**Arabidopsis thaliana At3g28580 (AAA-ATPase At3g28580) [Q9LJJ7]**

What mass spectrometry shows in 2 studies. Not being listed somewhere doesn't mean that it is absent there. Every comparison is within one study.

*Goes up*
- ciaf1-1 mutant vs wild type Col-0 [leaves of mature rosette of Arabidopsis thaliana]: 2.3x (n=2)
- nitrogen starvation vs control with nitrogen, in atg5 knockout [Arabidopsis thaliana plants]: quantified only in atg5 N starvation (n=4)
- nitrogen starvation vs control with nitrogen, in atg7 knockout [Arabidopsis thaliana plants]: quantified only in atg7 N starvation (n=4)
- nitrogen starvation vs control with nitrogen, in atg8 nine-gene mutant [Arabidopsis thaliana plants]: quantified only in atg8 N starvation (n=4)